Title: Pcbp2 protein (pcbp2), Danio rerio

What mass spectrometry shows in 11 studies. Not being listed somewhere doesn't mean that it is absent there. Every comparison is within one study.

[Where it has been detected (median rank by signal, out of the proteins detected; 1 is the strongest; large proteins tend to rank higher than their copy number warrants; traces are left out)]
  PAC2 cells — rank 450 of 6400 (1 study)
  embryo — rank 460 of 3800 (3 studies, 420 to 1300)
  larva — rank 990 of 3700 (2 studies, 620 to 1400)
  sperm — rank 1200 of 4700 (1 study)
  atrium — rank 1200 of 5300 (1 study)
  ventricle — rank 1200 of 5000 (1 study)
  larval trunk — rank 1300 of 5700 (1 study)
  endothelial cells — rank 1200 of 2000 (1 study)
  eye — rank 1800 of 2700 (1 study)